Title: Metabolites of vemurafenib-resistant human A375 melanoma cells after 8 h of DMSO vehicle (positive-mode LC-MS)

A375-VR is a vemurafenib-resistant derivative of the BRAF-mutant A375 melanoma line. Resistant cells lean more on mitochondrial fatty acid oxidation, which the drug ranolazine inhibits. These cells were given DMSO vehicle for 8 hours as the control in a ranolazine time course, and pellet extracts were analysed by reversed-phase LC-MS in positive ion mode.

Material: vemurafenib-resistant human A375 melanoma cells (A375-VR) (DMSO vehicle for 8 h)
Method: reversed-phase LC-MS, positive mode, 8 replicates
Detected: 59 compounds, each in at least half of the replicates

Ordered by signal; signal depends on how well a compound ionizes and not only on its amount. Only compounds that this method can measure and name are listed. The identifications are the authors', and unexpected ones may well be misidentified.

Choline
Creatine
Carnitine
Tryptophan
CAR 2:0
Glutamic acid
Sphingosine
Tyrosine
CAR 3:0
Spermidine
CAR 16:0
Glutamine
5-Oxoproline
Caprylic acid
Methionine
AMP
Acetylcholine
dAMP
Phosphocreatine
Arginine
CAR 18:1
Lysine
5,10-Methenyltetrahydrofolic acid
CAR 14:0
Spermine
CAR 16:1
Nicotinamide
Indole-3-acetic acid
2-Aminomuconic acid
N-Acetylcitrulline
CAR 5:0;OH
Creatinine
Pyridoxal
Cysteinylglycine
Hypoxanthine
CAR 4:0;DC
Picolinic acid
Indolepyruvic acid
6-Phosphogluconolactone
CAR 4:0
N-Acetylornithine
Anthranilic acid
5,6-Dihydrothymine
CAR 5:1
Putrescine
Ribose
Pyridoxamine 5'-phosphate
CAR 4:0;OH
gamma-Glutamylalanine
S1P
Xanthine
2-Oxoadipic acid
Pantetheine
gamma-Glutamylcysteine
Asparagine
Guanine
Indole-3-acetaldehyde
Folic acid [found in 7 of 8]
5-Hydroxyindoleacetic acid

Choline, creatine, carnitine, tryptophan and acetylcarnitine lead the list. Long-chain acylcarnitines such as palmitoylcarnitine (CAR 16:0) and oleoylcarnitine (CAR 18:1) are detected, consistent with active transport of fatty acids into mitochondria for beta-oxidation. Phosphocreatine and spermidine are also well represented.